Effect of BamA depletion on the membrane proteome of Flavobacterium johnsoniae UW101

BamA is the essential core of the β-barrel assembly machinery (BAM), which folds and inserts β-barrel proteins into the outer membrane of Gram-negative bacteria. In this strain, bamA is expressed only in the presence of the inducer anhydrotetracycline (aTC). Cells grown with aTC were compared with cells from which aTC had been removed for 6 hours, long enough to deplete BamA while the outer membrane is still intact. Total membranes were compared by label-free proteomics.

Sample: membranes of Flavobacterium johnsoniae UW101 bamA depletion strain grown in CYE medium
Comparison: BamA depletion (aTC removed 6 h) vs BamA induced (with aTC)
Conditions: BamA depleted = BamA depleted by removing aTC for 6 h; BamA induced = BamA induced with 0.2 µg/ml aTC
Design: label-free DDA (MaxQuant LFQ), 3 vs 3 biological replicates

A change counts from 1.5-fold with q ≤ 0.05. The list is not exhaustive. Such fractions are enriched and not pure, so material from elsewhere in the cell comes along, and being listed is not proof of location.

Of 1553 proteins compared, 54 were higher and 102 lower in “BamA depleted” than in “BamA induced”.

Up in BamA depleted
Fjoh_4165, PrgI family protein  23×, 3/3 agree
Fjoh_5000, Hypothetical lipoprotein  8.4×, 3/3 agree
Fjoh_4840, Candidate beta-glycosyltransferase Glycosyltransferase family 2  6.2×, 3/3 agree
Fjoh_1340, Ribosomal subunit interface protein  5.5×, 3/3 agree
Fjoh_3307, Glucose sorbosone dehydrogenase  4.9×, 3/3 agree
Fjoh_1679, Two component transcriptional regulator, LytTR family  4.4×, 2/2 agree
Fjoh_4673, Hypothetical lipoprotein  4.3×, 3/3 agree
Fjoh_4779, Hypothetical lipoprotein  4.3×, 3/3 agree
Fjoh_0069, Hypothetical lipoprotein  4.3×, 3/3 agree
Fjoh_0019, Peptidase, subfamily S1B unassigned peptidases  3.7×, 3/3 agree
Fjoh_4008, non-specific serine/threonine protein kinase  3.6×, 3/3 agree
Fjoh_0546, Hypothetical lipoprotein  3.5×, 3/3 agree
Fjoh_4675, NUMOD4 domain protein  3.3×, 3/3 agree
Fjoh_0764, Hypothetical lipoprotein  3.3×, 3/3 agree
Fjoh_5017, Peroxidase  3.2×, 3/3 agree
Fjoh_2727, Cof-like hydrolase  3.1×, 2/2 agree
Fjoh_1091, Cell filamentation protein Fic  3×, 2/2 agree
Fjoh_1589, Hypothetical lipoprotein  2.9×, 3/3 agree
Fjoh_2961, Candidate deacetylase Carbohydrate esterase family 14  2.8×, 2/2 agree
Fjoh_2625, Phage envelope protein-like protein  2.7×, 2/2 agree
Fjoh_1010, Gas vesicle protein  2.7×, 3/3 agree
Fjoh_4499, RagB/SusD domain protein  2.7×, 3/3 agree
Fjoh_2906, Response regulator receiver protein  2.6×, 3/3 agree
Fjoh_0102, Peptidase, family S33 unassigned peptidases  2.5×, 3/3 agree
Fjoh_0275, DUF306 domain-containing protein  2.5×, 3/3 agree
Fjoh_4217, Transcriptional regulator, GntR family  2.5×, 3/3 agree
Fjoh_0898, Ankyrin  2.5×, 3/3 agree
Fjoh_4571, Chromosome partitioning protein ParA  2.4×, 3/3 agree
Fjoh_0020, Glyceraldehyde-3-phosphate dehydrogenase  2.2×, 3/3 agree
Fjoh_4404, TIGR00341 family protein  2.1×, 3/3 agree
Fjoh_2799, Hypothetical lipoprotein  2.1×, 3/3 agree
Fjoh_1893, Zoocin A peptidase family M23  2.1×, 3/3 agree
Fjoh_4268, Hypothetical lipoprotein  2.1×, 3/3 agree
Fjoh_0830, Aldo/keto reductase  2.1×, 3/3 agree
Fjoh_2967, Aldehyde dehydrogenase  2.1×, 3/3 agree
Fjoh_0561, Hypothetical lipoprotein  2.1×, 3/3 agree
Fjoh_2944, Glutathione peroxidase  2.1×, 3/3 agree
pfkA, ATP-dependent 6-phosphofructokinase  1.9×, 3/3 agree
Fjoh_4541, Allergen V5/Tpx-1 family protein  1.9×, 3/3 agree
Fjoh_2851, NADH:ubiquinone reductase (non-electrogenic)  1.9×, 3/3 agree
Fjoh_4532, NAD(P)H dehydrogenase (Quinone)  1.8×, 3/3 agree
Fjoh_4130, RND efflux system, outer membrane lipoprotein, NodT family  1.8×, 3/3 agree
Fjoh_4336, Mg-chelatase subunit ChlI-like protein  1.8×, 3/3 agree
Fjoh_4501, DUF541 domain-containing protein  1.8×, 3/3 agree
Fjoh_0488, TPR repeat-containing protein  1.8×, 3/3 agree
Fjoh_0460, MotA/TolQ/ExbB proton channel  1.8×, 3/3 agree
Fjoh_0062, Protein kinase domain-containing protein  1.7×, 3/3 agree
Fjoh_1303, RNP-1 like RNA-binding protein  1.7×, 3/3 agree
Fjoh_5007, Cytochrome-c peroxidase  1.7×, 3/3 agree
Fjoh_5006, Hypothetical lipoprotein  1.7×, 3/3 agree
mreB, Cell shape-determining protein MreB  1.7×, 3/3 agree
Fjoh_0248, Hypothetical lipoprotein  1.6×, 3/3 agree
Fjoh_0715, ATPase associated with various cellular activities, AAA_3  1.6×, 3/3 agree
Fjoh_1623, Metallophosphoesterase  1.6×, 3/3 agree

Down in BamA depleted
Fjoh_2711, SusC-like TonB-dependent receptor  34×, 3/3 agree
Fjoh_2321, OmpA/MotB domain protein  16×, 3/3 agree
Fjoh_1690, Surface antigen (D15)  14×, 3/3 agree
Fjoh_4057, Hemerythrin HHE cation binding domain protein  12×, 3/3 agree
sprD, SprD  11×, 3/3 agree
remB, RemB  10×, 3/3 agree
Fjoh_0978, Type IX secretion system membrane protein PorP/SprF  9.1×, 3/3 agree
Fjoh_0237, Outer membrane protein assembly factor BamB, contains PQQ-like beta-propeller repeat  8.7×, 3/3 agree
sprC, SprC  8.1×, 2/2 agree
Fjoh_3841, Carboxypeptidase regulatory-like domain-containing protein  7.1×, 3/3 agree
Fjoh_2418, Copper-containing nitrite reductase  6.8×, 3/3 agree
Fjoh_3514, Outermembrane protein  6.6×, 3/3 agree
Fjoh_4671, SusC-like TonB-dependent receptor  6.3×, 3/3 agree
Fjoh_4095, SusC-like TonB-dependent receptor  6.3×, 3/3 agree
Fjoh_1779, Porin  6.3×, 3/3 agree
sprA, SprA  6.3×, 3/3 agree
Fjoh_1875, TonB-dependent receptor  6.3×, 2/2 agree
Fjoh_1083, Outer membrane protein beta-barrel domain-containing protein  5.9×, 3/3 agree
Fjoh_1464, Surface antigen (D15)  5.7×, 3/3 agree
Fjoh_0504, Uncharacterized protein  5.6×, 3/3 agree
Fjoh_0125, Outer membrane protein beta-barrel domain-containing protein  5.5×, 3/3 agree
Fjoh_3901, TonB-dependent receptor  5.4×, 3/3 agree
Fjoh_1781, Lipid/polyisoprenoid-binding YceI-like domain-containing protein  5.2×, 3/3 agree
Fjoh_3442, Uncharacterized protein  5.2×, 3/3 agree
Fjoh_1677, Type IX secretion system membrane protein PorP/SprF  4.9×, 3/3 agree
Fjoh_2416, Electron transport protein SCO1/SenC  4.8×, 3/3 agree
Fjoh_3882, SusC-like TonB-dependent receptor  4.7×, 3/3 agree
Fjoh_2941, Outer membrane efflux protein  4.5×, 3/3 agree
Fjoh_2282, TonB-dependent siderophore receptor  4.2×, 3/3 agree
Fjoh_4814, SusC-like TonB-dependent receptor  4.2×, 3/3 agree
Fjoh_4929, Metallophosphoesterase  4.2×, 3/3 agree
Fjoh_0736, SusC-like TonB-dependent receptor  4.1×, 3/3 agree
Fjoh_1555, Type IX secretion system protein PorV domain-containing protein  4.1×, 3/3 agree
Fjoh_1490, TonB-dependent receptor, plug  4×, 3/3 agree
Fjoh_0709, Glutamate dehydrogenase  4×, 3/3 agree
Fjoh_2280, TonB-dependent siderophore receptor  4×, 3/3 agree
Fjoh_3906, Hydrogenase (NiFe) small subunit HydA  3.9×, 3/3 agree
Fjoh_0150, TonB-dependent receptor, plug  3.8×, 3/3 agree
Fjoh_4586, Organic solvent tolerance protein OstA-like protein  3.6×, 3/3 agree
Fjoh_2539, 4Fe-4S ferredoxin, iron-sulfur binding domain protein  3.5×, 3/3 agree
Fjoh_1522, DUF3078 domain-containing protein  3.5×, 3/3 agree
Fjoh_1266, Outer membrane efflux protein  3.3×, 3/3 agree
Fjoh_3320, TonB-dependent siderophore receptor  3.3×, 2/2 agree
Fjoh_1588, TonB-dependent receptor  3.3×, 3/3 agree
Fjoh_2894, SusC-like TonB-dependent receptor  3.2×, 2/2 agree
Fjoh_3469, DNA uptake lipoprotein-like protein  3.2×, 3/3 agree
Fjoh_2542, Coproporphyrinogen-III oxidase  3.2×, 3/3 agree
Fjoh_0403, SusC-like TonB-dependent receptor  3.1×, 3/3 agree
Fjoh_4902, Outer membrane efflux protein  3×, 3/3 agree
sprB, SprB  3×, 3/3 agree
Fjoh_1173, DUF3078 domain-containing protein  3×, 3/3 agree
Fjoh_1731, DUF983 domain-containing protein  2.9×, 3/3 agree
Fjoh_1671, Outer membrane efflux protein  2.9×, 3/3 agree
Fjoh_1517, Outer membrane protein beta-barrel domain-containing protein  2.9×, 3/3 agree
Fjoh_0821, TonB-dependent receptor  2.9×, 2/2 agree
Fjoh_2466, TonB-dependent receptor  2.8×, 3/3 agree
Fjoh_2712, RagB/SusD domain protein  2.8×, 3/3 agree
Fjoh_1606, Hypothetical lipoprotein  2.8×, 3/3 agree
Fjoh_0903, Predicted collagenase (Porphyromonas type) MEROPS family U32  2.8×, 3/3 agree
Fjoh_0885, Outer membrane protein beta-barrel domain-containing protein  2.7×, 3/3 agree
Fjoh_1961, Amino acid permease-associated region  2.7×, 3/3 agree
Fjoh_1926, Porin  2.7×, 3/3 agree
Fjoh_4672, RagB/SusD domain protein  2.6×, 3/3 agree
Fjoh_3420, Uncharacterized protein  2.6×, 3/3 agree
Fjoh_1438, TonB-dependent receptor, plug  2.6×, 3/3 agree
Fjoh_1260, TonB-dependent receptor  2.6×, 3/3 agree
Fjoh_1311, Outer membrane protein beta-barrel domain-containing protein  2.6×, 3/3 agree
Fjoh_3904, Hydrogenase accessory protein HypB  2.6×, 3/3 agree
Fjoh_1873, PKD domain containing protein  2.6×, 3/3 agree
Fjoh_1949, PpiC-type peptidyl-prolyl cis-trans isomerase  2.5×, 3/3 agree
Fjoh_2536, Copper-exporting ATPase  2.5×, 3/3 agree
Fjoh_3440, DUF3575 domain-containing protein  2.5×, 3/3 agree
Fjoh_2525, PAS/PAC sensor protein  2.4×, 3/3 agree
Fjoh_1560, SusC-like TonB-dependent receptor  2.4×, 3/3 agree
Fjoh_2614, Uncharacterized protein  2.4×, 3/3 agree
Fjoh_4039, TonB-dependent siderophore receptor  2.4×, 3/3 agree
Fjoh_0252, TonB-dependent receptor, plug  2.4×, 3/3 agree
Fjoh_3179, TonB-dependent receptor, plug  2.3×, 3/3 agree
Fjoh_0091, TonB-dependent receptor  2.3×, 3/3 agree
Fjoh_2537, Cytochrome c oxidase, cbb3-type, subunit I  2.3×, 3/3 agree
Fjoh_4559, SusC-like TonB-dependent receptor  2.3×, 3/3 agree
Fjoh_1887, TonB-dependent receptor  2.1×, 3/3 agree
Fjoh_1476, Carboxypeptidase-like regulatory domain-containing protein  2.1×, 3/3 agree
Fjoh_4815, RagB/SusD domain protein  2.1×, 3/3 agree
Fjoh_4221, TonB-dependent siderophore receptor  2.1×, 3/3 agree
Fjoh_2498, Outer membrane protein beta-barrel domain-containing protein  2.1×, 3/3 agree
secE, Protein translocase subunit SecE  2×, 3/3 agree
Fjoh_2733, Outer membrane efflux protein  2×, 3/3 agree
Fjoh_1316, Outer membrane protein beta-barrel domain-containing protein  2×, 3/3 agree
Fjoh_4803, Hypothetical lipoprotein  2×, 3/3 agree
Fjoh_2592, OstA family protein  2×, 3/3 agree
Fjoh_0983, T9SS C-terminal target domain-containing protein  1.9×, 3/3 agree
hemH, Ferrochelatase  1.9×, 3/3 agree
Fjoh_3308, DoxX family protein  1.8×, 3/3 agree
Fjoh_1561, RagB/SusD domain protein  1.8×, 3/3 agree
Fjoh_0404, RagB/SusD domain protein  1.8×, 3/3 agree
Fjoh_3923, YaiO family beta-barrel domain-containing protein  1.8×, 3/3 agree
Fjoh_1439, Uncharacterized protein  1.8×, 3/3 agree
wza, Wza  1.8×, 3/3 agree
Fjoh_3511, Hypothetical lipoprotein  1.7×, 3/3 agree
Fjoh_0760, Iron-containing alcohol dehydrogenase  1.7×, 3/3 agree
Fjoh_2287, Uncharacterized protein  1.6×, 3/3 agree

The proteins that fall are mostly outer membrane β-barrel proteins: SusC-like and other TonB-dependent receptors, porins, two Omp85-family (surface antigen D15) proteins, the type IX secretion translocon SprA and PorP/SprF-family proteins, along with the gliding-motility proteins SprC, SprD and RemB. This is the pattern expected when BAM-dependent insertion fails. Several hypothetical lipoproteins rise instead, and these are crude total membranes that also contain inner membrane and ribosome-associated proteins.